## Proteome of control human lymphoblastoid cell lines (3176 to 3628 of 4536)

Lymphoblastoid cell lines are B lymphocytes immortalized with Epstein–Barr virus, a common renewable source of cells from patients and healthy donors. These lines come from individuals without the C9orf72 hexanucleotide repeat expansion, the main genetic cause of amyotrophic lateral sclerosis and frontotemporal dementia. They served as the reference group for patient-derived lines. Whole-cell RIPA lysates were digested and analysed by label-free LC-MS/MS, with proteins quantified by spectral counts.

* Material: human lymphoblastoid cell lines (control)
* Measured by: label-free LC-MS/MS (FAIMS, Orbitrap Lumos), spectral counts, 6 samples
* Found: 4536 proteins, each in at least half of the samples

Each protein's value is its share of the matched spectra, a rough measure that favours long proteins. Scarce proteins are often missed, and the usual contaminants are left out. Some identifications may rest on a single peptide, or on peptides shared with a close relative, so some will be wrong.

| rank | symbol | accession | share (ppm) |
| --- | --- | --- | --- |
| 3176 | CSTB | P04080 | 66 |
| 3177 | CDKN2A | P42771 | 66 |
| 3178 | SNX19 | Q92543 | 66 |
| 3179 | EMC8 | O43402 | 66 |
| 3180 | CTH | P32929 | 66 |
| 3181 | CARMIL1 | Q5VZK9 | 65 |
| 3182 | SRSF6 | Q13247 | 65 |
| 3183 | H2BC3/H2BC11/H2BC17/… | P33778 | 65 |
| 3184 | CHL1 | O00533 | 59 |
| 3185 | CLIC2 | O15247 | 58 |
| 3186 | CARS2 | Q9HA77 | 58 |
| 3187 | FYTTD1 | Q96QD9 | 58 |
| 3188 | EMC4 | Q5J8M3 | 58 |
| 3189 | MRPS16 | Q9Y3D3 | 58 |
| 3190 | UPF3B | Q9BZI7 | 58 |
| 3191 | HLA-DQA1 | P01909 | 58 |
| 3192 | TRA2B | P62995 | 58 |
| 3193 | PDPK1 | O15530 | 58 |
| 3194 | CNN3 | Q15417 | 58 |
| 3195 | CYB5R4 | Q7L1T6 | 58 |
| 3196 | CD47 | Q08722 | 58 |
| 3197 | SCAMP1 | O15126 | 58 |
| 3198 | RER1 | O15258 | 58 |
| 3199 | GNA13 | Q14344 | 58 |
| 3200 | TSEN15 | Q8WW01 | 58 |
| 3201 | ALG5 | Q9Y673 | 58 |
| 3202 | ATXN2 | Q99700 | 58 |
| 3203 | DOCK11 | Q5JSL3 | 58 |
| 3204 | DCP1B | Q8IZD4 | 58 |
| 3205 | NCK1 | P16333 | 58 |
| 3206 | NCOA3 | Q9Y6Q9 | 58 |
| 3207 | MGMT | P16455 | 58 |
| 3208 | PLEKHA2 | Q9HB19 | 58 |
| 3209 | SCFD2 | Q8WU76 | 58 |
| 3210 | CEND1 | Q8N111 | 58 |
| 3211 | PPP1R16B | Q96T49 | 58 |
| 3212 | CDK4 | P11802 | 58 |
| 3213 | BRD2 | P25440 | 58 |
| 3214 | OPTN | Q96CV9 | 58 |
| 3215 | UBE4A | Q14139 | 58 |
| 3216 | TRMT6 | Q9UJA5 | 58 |
| 3217 | SPATA5 | AFG2H_HUMAN | 58 |
| 3218 | MAN2A1 | Q16706 | 58 |
| 3219 | CWC27 | Q6UX04 | 58 |
| 3220 | PAM16 | Q9Y3D7 | 58 |
| 3221 | PPHLN1 | Q8NEY8 | 58 |
| 3222 | ZNRD2 | O60232 | 58 |
| 3223 | MED18 | Q9BUE0 | 58 |
| 3224 | PUM2 | Q8TB72 | 58 |
| 3225 | BRAF | P15056 | 58 |
| 3226 | PCLAF | Q15004 | 58 |
| 3227 | SAP130 | Q9H0E3 | 58 |
| 3228 | HECTD3 | Q5T447 | 58 |
| 3229 | TRIM4 | Q9C037 | 58 |
| 3230 | GPCPD1 | Q9NPB8 | 58 |
| 3231 | CBWD1 | CBWD1_HUMAN | 58 |
| 3232 | ERICH5 | Q6P6B1 | 58 |
| 3233 | FOXRED1 | Q96CU9 | 58 |
| 3234 | NCKIPSD | Q9NZQ3 | 58 |
| 3235 | TDRD7 | Q8NHU6 | 58 |
| 3236 | BRD3 | Q15059 | 58 |
| 3237 | FNBP4 | Q8N3X1 | 58 |
| 3238 | PSME3IP1 | Q9GZU8 | 58 |
| 3239 | DNMBP | Q6XZF7 | 58 |
| 3240 | DVL2/DVL3 | O14641 | 58 |
| 3241 | SLC7A1 | SL7A1_HUMAN | 58 |
| 3242 | DDX56 | Q9NY93 | 58 |
| 3243 | GOLM2 | Q6P4E1 | 58 |
| 3244 | CC2D1A | Q6P1N0 | 58 |
| 3245 | NDUFB4 | O95168 | 58 |
| 3246 | SPG21 | Q9NZD8 | 58 |
| 3247 | BROX | Q5VW32 | 58 |
| 3248 | YJU2 | Q9BW85 | 58 |
| 3249 | PURB | Q96QR8 | 58 |
| 3250 | NDUFB11 | Q9NX14 | 58 |
| 3251 | RCC1L | Q96I51 | 58 |
| 3252 | YIPF5 | Q969M3 | 58 |
| 3253 | EPB41 | P11171 | 58 |
| 3254 | POLRMT | O00411 | 58 |
| 3255 | NDUFA3 | O95167 | 58 |
| 3256 | MRPS11 | P82912 | 58 |
| 3257 | ZNF320/ZNF578/ZNF808/… | A2RRD8 | 58 |
| 3258 | CD79A | P11912 | 58 |
| 3259 | GATB | O75879 | 58 |
| 3260 | SPECC1 | Q5M775 | 58 |
| 3261 | SMARCAD1 | Q9H4L7 | 58 |
| 3262 | UTP3 | Q9NQZ2 | 58 |
| 3263 | FOCAD | Q5VW36 | 58 |
| 3264 | NACC1 | Q96RE7 | 58 |
| 3265 | ECD | O95905 | 58 |
| 3266 | HSD17B8 | Q92506 | 58 |
| 3267 | ABI1 | Q8IZP0 | 58 |
| 3268 | TIMM10 | P62072 | 58 |
| 3269 | LANCL2 | Q9NS86 | 58 |
| 3270 | CNK3/IPCEF1/IPCEF1 | G9CGD6 | 58 |
| 3271 | MRPS21 | P82921 | 58 |
| 3272 | CHMP2A | O43633 | 58 |
| 3273 | ZNF512 | Q96ME7 | 58 |
| 3274 | GGA3 | Q9NZ52 | 58 |
| 3275 | CDK13 | Q14004 | 58 |
| 3276 | SP3 | Q02447 | 58 |
| 3277 | MRPL23 | Q16540 | 58 |
| 3278 | LEMD2 | Q8NC56 | 58 |
| 3279 | CARMIL2 | Q6F5E8 | 58 |
| 3280 | L2HGDH | Q9H9P8 | 58 |
| 3281 | CHD3 | Q12873 | 58 |
| 3282 | POTEE | Q6S8J3 | 58 |
| 3283 | MRPL10 | Q7Z7H8 | 58 |
| 3284 | CFAP298 | P57076 | 58 |
| 3285 | MT-ND5 | P03915 | 58 |
| 3286 | NSUN4 | Q96CB9 | 58 |
| 3287 | GNG5 | P63218 | 58 |
| 3288 | RBCK1 | Q9BYM8 | 58 |
| 3289 | NAGA | P17050 | 58 |
| 3290 | GOLT1B | Q9Y3E0 | 58 |
| 3291 | GNAI3 | P08754 | 58 |
| 3292 | THEM6 | Q8WUY1 | 58 |
| 3293 | PAXBP1 | Q9Y5B6 | 58 |
| 3294 | SUGP1 | Q8IWZ8 | 58 |
| 3295 | METTL16 | Q86W50 | 58 |
| 3296 | LSM8 | O95777 | 58 |
| 3297 | CDCA5 | Q96FF9 | 58 |
| 3298 | ZNF787 | Q6DD87 | 58 |
| 3299 | NDC80 | O14777 | 58 |
| 3300 | HSF1 | Q00613 | 58 |
| 3301 | ASPSCR1 | Q9BZE9 | 58 |
| 3302 | PTEN | P60484 | 58 |
| 3303 | TOM1 | O60784 | 58 |
| 3304 | CCDC97 | Q96F63 | 58 |
| 3305 | YTHDF1 | Q9BYJ9 | 58 |
| 3306 | BAK1 | Q16611 | 58 |
| 3307 | COQ6 | Q9Y2Z9 | 58 |
| 3308 | MTPAP | Q9NVV4 | 58 |
| 3309 | CHCHD2 | Q9Y6H1 | 58 |
| 3310 | CYBC1 | Q9BQA9 | 58 |
| 3311 | MAP4K2 | Q12851 | 58 |
| 3312 | EXOG | Q9Y2C4 | 58 |
| 3313 | MAPK3 | P27361 | 58 |
| 3314 | STUB1 | Q9UNE7 | 58 |
| 3315 | TMF1 | P82094 | 58 |
| 3316 | PAWR | Q96IZ0 | 58 |
| 3317 | PPP2R5C | Q13362 | 58 |
| 3318 | UBE2R2 | Q712K3 | 58 |
| 3319 | SEPTIN8 | Q92599 | 58 |
| 3320 | GRN | P28799 | 58 |
| 3321 | KSR1 | Q8IVT5 | 58 |
| 3322 | TGM2 | P21980 | 57 |
| 3323 | MRPS18C | Q9Y3D5 | 57 |
| 3324 | RPE | Q96AT9 | 57 |
| 3325 | PUM3 | Q15397 | 57 |
| 3326 | CIAO2A | Q9H5X1 | 57 |
| 3327 | SKA3 | Q8IX90 | 57 |
| 3328 | DLGAP4 | Q9Y2H0 | 57 |
| 3329 | PLEKHF1 | Q96S99 | 57 |
| 3330 | GLA | P06280 | 57 |
| 3331 | NGLY1 | Q96IV0 | 57 |
| 3332 | RRAGC | Q9HB90 | 57 |
| 3333 | MEF2C | Q06413 | 50 |
| 3334 | MLKL | Q8NB16 | 50 |
| 3335 | SPRYD4 | Q8WW59 | 50 |
| 3336 | DOHH | Q9BU89 | 50 |
| 3337 | NAXE | Q8NCW5 | 50 |
| 3338 | NMRAL1 | Q9HBL8 | 50 |
| 3339 | AIDA | Q96BJ3 | 50 |
| 3340 | CMAS | Q8NFW8 | 50 |
| 3341 | RDH14 | Q9HBH5 | 50 |
| 3342 | METTL2B | Q6P1Q9 | 50 |
| 3343 | ALAD | P13716 | 50 |
| 3344 | EMC7 | Q9NPA0 | 50 |
| 3345 | GTF3C4 | Q9UKN8 | 50 |
| 3346 | GINS4 | Q9BRT9 | 50 |
| 3347 | ANAPC4 | Q9UJX5 | 50 |
| 3348 | RANBP9 | Q96S59 | 50 |
| 3349 | HLA-DOB | P13765 | 50 |
| 3350 | SLAMF6 | Q96DU3 | 50 |
| 3351 | RBM5 | P52756 | 50 |
| 3352 | COA4 | Q9NYJ1 | 50 |
| 3353 | MED20 | Q9H944 | 50 |
| 3354 | TPMT | P51580 | 50 |
| 3355 | USP19 | O94966 | 50 |
| 3356 | MT-ATP8 | P03928 | 50 |
| 3357 | TRAPPC13 | A5PLN9 | 50 |
| 3358 | ZC3H13 | Q5T200 | 50 |
| 3359 | SYPL1 | Q16563 | 50 |
| 3360 | HGH1 | Q9BTY7 | 50 |
| 3361 | CBX1 | P83916 | 50 |
| 3362 | FBXO7 | Q9Y3I1 | 50 |
| 3363 | PTER | Q96BW5 | 50 |
| 3364 | SFSWAP | Q12872 | 50 |
| 3365 | WDR36 | Q8NI36 | 50 |
| 3366 | ZC3H7B | Q9UGR2 | 50 |
| 3367 | NRF1 | Q16656 | 50 |
| 3368 | CRYM | Q14894 | 50 |
| 3369 | USP36 | Q9P275 | 50 |
| 3370 | WIPI2 | Q9Y4P8 | 50 |
| 3371 | DLG1 | Q12959 | 50 |
| 3372 | SRBD1 | Q8N5C6 | 50 |
| 3373 | H6PD | O95479 | 50 |
| 3374 | AP5S1 | Q9NUS5 | 50 |
| 3375 | TLK1 | Q9UKI8 | 50 |
| 3376 | SUPV3L1 | Q8IYB8 | 50 |
| 3377 | XAB2 | Q9HCS7 | 50 |
| 3378 | USP16 | Q9Y5T5 | 50 |
| 3379 | ALG2 | Q9H553 | 50 |
| 3380 | SSBP2 | P81877 | 50 |
| 3381 | SUMO1 | P63165 | 50 |
| 3382 | LDAH | Q9H6V9 | 50 |
| 3383 | ARL8A | Q96BM9 | 50 |
| 3384 | KCMF1 | Q9P0J7 | 50 |
| 3385 | KTI12 | Q96EK9 | 50 |
| 3386 | MRPS14 | O60783 | 50 |
| 3387 | RNASEH2C | Q8TDP1 | 50 |
| 3388 | LSR | Q86X29 | 50 |
| 3389 | RBM7 | Q9Y580 | 50 |
| 3390 | COIL | P38432 | 50 |
| 3391 | SLC39A7 | Q92504 | 50 |
| 3392 | EXOC1 | Q9NV70 | 50 |
| 3393 | CDKAL1 | Q5VV42 | 50 |
| 3394 | FAHD1 | Q6P587 | 50 |
| 3395 | CD59 | P13987 | 50 |
| 3396 | E2F4 | Q16254 | 50 |
| 3397 | GINS1 | Q14691 | 50 |
| 3398 | GATD1 | Q8NB37 | 50 |
| 3399 | TEFM | Q96QE5 | 50 |
| 3400 | METTL14 | Q9HCE5 | 50 |
| 3401 | WDR55 | Q9H6Y2 | 50 |
| 3402 | SNX29 | Q8TEQ0 | 50 |
| 3403 | NSMCE3 | Q96MG7 | 50 |
| 3404 | STAG1 | Q8WVM7 | 50 |
| 3405 | COA6 | Q5JTJ3 | 50 |
| 3406 | MED14 | O60244 | 50 |
| 3407 | CERS4 | Q9HA82 | 50 |
| 3408 | COA3 | Q9Y2R0 | 50 |
| 3409 | ACYP1 | P07311 | 50 |
| 3410 | KEAP1 | Q14145 | 50 |
| 3411 | STK3 | Q13188 | 50 |
| 3412 | YTHDC2 | Q9H6S0 | 50 |
| 3413 | ANKRD17 | O75179 | 50 |
| 3414 | SLX9 | Q9NSI2 | 50 |
| 3415 | SUZ12 | Q15022 | 50 |
| 3416 | H2BC4/H2BC5/H2BC9/… | P62807 | 50 |
| 3417 | MRPL18 | Q9H0U6 | 50 |
| 3418 | DHPS | P49366 | 50 |
| 3419 | AK6 | Q9Y3D8 | 50 |
| 3420 | CDC42SE2 | Q9NRR3 | 50 |
| 3421 | CUEDC2 | Q9H467 | 50 |
| 3422 | UNC119B | A6NIH7 | 50 |
| 3423 | EIF1 | P41567 | 50 |
| 3424 | SUMO2 | P61956 | 50 |
| 3425 | METTL13 | Q8N6R0 | 50 |
| 3426 | SLAMF7 | Q9NQ25 | 50 |
| 3427 | ITPK1 | Q13572 | 50 |
| 3428 | SRSF4/SRSF6 | Q08170 | 50 |
| 3429 | COX20 | Q5RI15 | 50 |
| 3430 | ZC3HAV1L | Q96H79 | 50 |
| 3431 | SMN1 | Q16637 | 50 |
| 3432 | PIP4K2B | P78356 | 50 |
| 3433 | ARMH3 | Q5T2E6 | 50 |
| 3434 | CALCOCO2 | Q13137 | 50 |
| 3435 | GLB1 | P16278 | 50 |
| 3436 | SDF4 | Q9BRK5 | 50 |
| 3437 | GGA1 | Q9UJY5 | 50 |
| 3438 | GNPDA1 | P46926 | 50 |
| 3439 | CCDC43 | Q96MW1 | 49 |
| 3440 | SQLE | Q14534 | 49 |
| 3441 | SPCS1 | Q9Y6A9 | 49 |
| 3442 | PCBD1 | P61457 | 49 |
| 3443 | ENPP4 | Q9Y6X5 | 49 |
| 3444 | RDH13 | Q8NBN7 | 49 |
| 3445 | CDC20 | Q12834 | 49 |
| 3446 | ZNF687 | Q8N1G0 | 49 |
| 3447 | ESAM | Q96AP7 | 49 |
| 3448 | RNGTT | O60942 | 49 |
| 3449 | GAS2 | O43903 | 49 |
| 3450 | TTC9 | Q92623 | 49 |
| 3451 | ASCC1 | Q8N9N2 | 49 |
| 3452 | KPNA1 | P52294 | 49 |
| 3453 | TP53I3 | Q53FA7 | 49 |
| 3454 | NDUFS4 | O43181 | 49 |
| 3455 | ANAPC5 | Q9UJX4 | 49 |
| 3456 | CHP1 | Q99653 | 49 |
| 3457 | TMEM11 | P17152 | 49 |
| 3458 | YAF2 | Q8IY57 | 49 |
| 3459 | STX11 | O75558 | 49 |
| 3460 | MPC2 | O95563 | 49 |
| 3461 | ABCB10 | Q9NRK6 | 49 |
| 3462 | PIP4P1 | Q86T03 | 49 |
| 3463 | TAF10 | Q12962 | 49 |
| 3464 | PHRF1 | Q9P1Y6 | 49 |
| 3465 | UBE2G2 | P60604 | 49 |
| 3466 | MED24 | O75448 | 49 |
| 3467 | PDK1 | Q15118 | 49 |
| 3468 | LIMD2 | Q9BT23 | 49 |
| 3469 | UNC93B1 | Q9H1C4 | 49 |
| 3470 | DENND2D | Q9H6A0 | 49 |
| 3471 | TOR1A | O14656 | 49 |
| 3472 | ANO10 | Q9NW15 | 49 |
| 3473 | HIKESHI | Q53FT3 | 49 |
| 3474 | LAMP1 | P11279 | 49 |
| 3475 | NDUFB9 | Q9Y6M9 | 49 |
| 3476 | DCTN6 | O00399 | 49 |
| 3477 | TBC1D10A | Q9BXI6 | 49 |
| 3478 | ATP8A1 | Q9Y2Q0 | 49 |
| 3479 | GFM2 | Q969S9 | 49 |
| 3480 | GTF2H4 | Q92759 | 49 |
| 3481 | TMEM97 | Q5BJF2 | 49 |
| 3482 | EBP | Q15125 | 49 |
| 3483 | UIMC1 | Q96RL1 | 49 |
| 3484 | DNAJC1 | Q96KC8 | 49 |
| 3485 | WBP2 | Q969T9 | 49 |
| 3486 | NSA2 | O95478 | 49 |
| 3487 | IGHD | P0DOX3 | 49 |
| 3488 | PDIA5 | Q14554 | 49 |
| 3489 | GMFG | O60234 | 49 |
| 3490 | MCFD2 | Q8NI22 | 49 |
| 3491 | IKBKG | Q9Y6K9 | 49 |
| 3492 | PSMG3 | Q9BT73 | 49 |
| 3493 | CEP41 | Q9BYV8 | 49 |
| 3494 | LLPH | Q9BRT6 | 49 |
| 3495 | RRM2B | Q7LG56 | 49 |
| 3496 | ARL6IP1 | Q15041 | 49 |
| 3497 | SLC39A14 | Q15043 | 49 |
| 3498 | DDX31 | Q9H8H2 | 49 |
| 3499 | SF3B6 | Q9Y3B4 | 49 |
| 3500 | PPIL1 | Q9Y3C6 | 49 |
| 3501 | TOMM20 | Q15388 | 49 |
| 3502 | POLR1E | Q9GZS1 | 49 |
| 3503 | CPSF4 | O95639 | 49 |
| 3504 | MRPL27 | Q9P0M9 | 49 |
| 3505 | EXOC2 | Q96KP1 | 49 |
| 3506 | PCCA | P05165 | 49 |
| 3507 | TAF6 | P49848 | 49 |
| 3508 | RUBCN | Q92622 | 49 |
| 3509 | CUTC | Q9NTM9 | 49 |
| 3510 | TMEM263 | Q8WUH6 | 49 |
| 3511 | TMX4 | Q9H1E5 | 49 |
| 3512 | PTDSS1 | P48651 | 49 |
| 3513 | UBL4A | P11441 | 49 |
| 3514 | RALBP1 | Q15311 | 49 |
| 3515 | UAP1L1 | Q3KQV9 | 49 |
| 3516 | ME1 | P48163 | 49 |
| 3517 | REXO4 | Q9GZR2 | 49 |
| 3518 | ARHGAP9 | Q9BRR9 | 49 |
| 3519 | GATC | O43716 | 42 |
| 3520 | PPAN | Q9NQ55 | 42 |
| 3521 | SHC1 | P29353 | 42 |
| 3522 | TRIM38 | O00635 | 42 |
| 3523 | SMG9 | Q9H0W8 | 42 |
| 3524 | FIBP | O43427 | 42 |
| 3525 | SRR | Q9GZT4 | 42 |
| 3526 | RELB | Q01201 | 42 |
| 3527 | RPS27 | P42677 | 42 |
| 3528 | TSC22D4 | Q9Y3Q8 | 42 |
| 3529 | VPS53 | Q5VIR6 | 42 |
| 3530 | UTP18 | Q9Y5J1 | 42 |
| 3531 | SNAPIN | O95295 | 42 |
| 3532 | UHRF2 | Q96PU4 | 42 |
| 3533 | TDP1 | Q9NUW8 | 42 |
| 3534 | NCBP3 | Q53F19 | 42 |
| 3535 | PAX5 | Q02548 | 42 |
| 3536 | HLA-DOA | P06340 | 42 |
| 3537 | NOP53 | Q9NZM5 | 42 |
| 3538 | HARS2 | P49590 | 42 |
| 3539 | PTPN9 | P43378 | 42 |
| 3540 | HAGH | Q16775 | 42 |
| 3541 | GNA11/GNA14 | P29992 | 42 |
| 3542 | NDUFB3 | O43676 | 42 |
| 3543 | ETFDH | Q16134 | 42 |
| 3544 | MAGT1 | Q9H0U3 | 42 |
| 3545 | POLR2G | P62487 | 42 |
| 3546 | PFN3 | P60673 | 42 |
| 3547 | RABGGTB | P53611 | 42 |
| 3548 | TIMM8B | Q9Y5J9 | 42 |
| 3549 | GBP5 | Q96PP8 | 42 |
| 3550 | CCDC9 | Q9Y3X0 | 42 |
| 3551 | CASC3 | O15234 | 42 |
| 3552 | NFYC | Q13952 | 42 |
| 3553 | RGPD3 | A6NKT7 | 42 |
| 3554 | CETN3 | O15182 | 42 |
| 3555 | GYG1 | P46976 | 42 |
| 3556 | TRIP11 | Q15643 | 42 |
| 3557 | PPOX | P50336 | 42 |
| 3558 | EHBP1 | Q8NDI1 | 42 |
| 3559 | RABEPK | Q7Z6M1 | 42 |
| 3560 | C9orf78 | Q9NZ63 | 42 |
| 3561 | NDUFB8 | O95169 | 41 |
| 3562 | XPC | Q01831 | 41 |
| 3563 | PCBP3 | P57721 | 41 |
| 3564 | MBOAT7 | Q96N66 | 41 |
| 3565 | MARK2 | Q7KZI7 | 41 |
| 3566 | NARS2 | Q96I59 | 41 |
| 3567 | ARGLU1 | Q9NWB6 | 41 |
| 3568 | CCDC93 | Q567U6 | 41 |
| 3569 | RBM34 | P42696 | 41 |
| 3570 | SDHC | Q99643 | 41 |
| 3571 | SUMO3 | P55854 | 41 |
| 3572 | PRMT3 | O60678 | 41 |
| 3573 | AUP1 | Q9Y679 | 41 |
| 3574 | BPTF | Q12830 | 41 |
| 3575 | ENY2 | Q9NPA8 | 41 |
| 3576 | OSGEP | Q9NPF4 | 41 |
| 3577 | GET4 | Q7L5D6 | 41 |
| 3578 | PRKCI | P41743 | 41 |
| 3579 | UBE2T | Q9NPD8 | 41 |
| 3580 | GSTZ1 | O43708 | 41 |
| 3581 | B3GAT3 | O94766 | 41 |
| 3582 | C11orf68 | Q9H3H3 | 41 |
| 3583 | IBA57 | Q5T440 | 41 |
| 3584 | FAM91A1 | Q658Y4 | 41 |
| 3585 | LZIC | Q8WZA0 | 41 |
| 3586 | MYCN | P04198 | 41 |
| 3587 | DBR1 | Q9UK59 | 41 |
| 3588 | SMYD5 | Q6GMV2 | 41 |
| 3589 | ZFYVE19 | Q96K21 | 41 |
| 3590 | NLE1 | Q9NVX2 | 41 |
| 3591 | CNOT3 | O75175 | 41 |
| 3592 | F8A1 | P23610 | 41 |
| 3593 | ARL1 | P40616 | 41 |
| 3594 | DCTD | P32321 | 41 |
| 3595 | GPATCH11 | Q8N954 | 41 |
| 3596 | CYBA | P13498 | 41 |
| 3597 | POLE3 | Q9NRF9 | 41 |
| 3598 | GLE1 | Q53GS7 | 41 |
| 3599 | NECAP2 | Q9NVZ3 | 41 |
| 3600 | PIK3AP1 | Q6ZUJ8 | 41 |
| 3601 | REL | Q04864 | 41 |
| 3602 | MCAT | Q8IVS2 | 41 |
| 3603 | GNE | Q9Y223 | 41 |
| 3604 | MAP3K5 | Q99683 | 41 |
| 3605 | NFATC2 | Q13469 | 41 |
| 3606 | PDCD2L | Q9BRP1 | 41 |
| 3607 | NDUFAF7 | Q7L592 | 41 |
| 3608 | ACTBL2 | Q562R1 | 41 |
| 3609 | RING1 | Q06587 | 41 |
| 3610 | USP28 | Q96RU2 | 41 |
| 3611 | BUD13 | Q9BRD0 | 41 |
| 3612 | ANKRD12 | Q6UB98 | 41 |
| 3613 | SLC4A7 | Q9Y6M7 | 41 |
| 3614 | CHEK1 | O14757 | 41 |
| 3615 | NCF4 | Q15080 | 41 |
| 3616 | NCAPH2 | Q6IBW4 | 41 |
| 3617 | SLC9A7 | Q96T83 | 41 |
| 3618 | CAMK1D | Q8IU85 | 41 |
| 3619 | SCO2 | O43819 | 41 |
| 3620 | PIGK | Q92643 | 41 |
| 3621 | ATP2C1 | P98194 | 41 |
| 3622 | RWDD4 | Q6NW29 | 41 |
| 3623 | SCOC | Q9UIL1 | 41 |
| 3624 | TNFRSF8 | P28908 | 41 |
| 3625 | NAA35 | Q5VZE5 | 41 |
| 3626 | ATP6V1D | Q9Y5K8 | 41 |
| 3627 | MICOS13 | Q5XKP0 | 41 |
| 3628 | PDXP | Q96GD0 | 41 |